**ybiX (PKHD-type hydroxylase YbiX), Escherichia coli**

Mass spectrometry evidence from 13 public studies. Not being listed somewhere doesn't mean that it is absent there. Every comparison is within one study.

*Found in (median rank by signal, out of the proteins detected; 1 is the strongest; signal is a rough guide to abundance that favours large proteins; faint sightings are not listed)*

- cultured cells | rank 1100 of 2100 (7 studies, 580 to 1800)
- biofilm | rank 1500 of 2300 (1 study)

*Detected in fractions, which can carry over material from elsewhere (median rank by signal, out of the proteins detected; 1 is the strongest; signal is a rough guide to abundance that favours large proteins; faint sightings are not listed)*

- cultured cells, soluble fraction | rank 390 of 2100 (1 study)
- cultured cells, insoluble fraction | rank 590 of 2200 (1 study)

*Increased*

- uropathogenic Escherichia coli CFT073 cells grown in MOPS glucose minimal medium | fur deletion vs wild type, anaerobic growth | 2.5× (n=3)
- uropathogenic Escherichia coli CFT073 cells grown in MOPS glucose minimal medium | fur ryhB double deletion vs wild type, anaerobic growth | 2.3× (n=3)
- uropathogenic Escherichia coli CFT073 cells grown in MOPS glucose minimal medium | fur ryhB double deletion vs wild type, aerobic growth | 29× (n=3)
- Escherichia coli K-12 MG1655 cells grown in MOPS glucose minimal medium | fur deletion vs wild type, anaerobic growth | 11× (n=3); this study has 4 more such comparisons
- Escherichia coli BW25113 cells grown anaerobically in LB with nitrate | 2,2'-dipyridyl (iron chelation) vs no chelator, in tusA deletion | quantified only in ΔtusA + dipyridyl (n=3)

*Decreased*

- Escherichia coli K-12 cells | editing-deficient IleRS vs wild-type IleRS, both with clpB deletion and valine added | 11× (n=4)
- Escherichia coli K-12 cells | editing-deficient IleRS vs wild-type IleRS, both with clpB deletion and norvaline added | 12× (n=4)
- Escherichia coli K-12 cells | valine added vs no addition, editing-deficient IleRS with clpB deletion | 5.3× (n=4)
- Escherichia coli K-12 cells | norvaline added vs no addition, editing-deficient IleRS with clpB deletion | 7.5× (n=4); this study has 2 more such comparisons
- Escherichia coli K-12 DH5α cells grown in M9LB medium | exponential phase vs lag phase | 1.6× (n=3)
- Escherichia coli BW25113 cells grown in M9 minimal medium | glucose plus casamino acids vs glucose only, wild type | quantified only in WT glucose (n=3)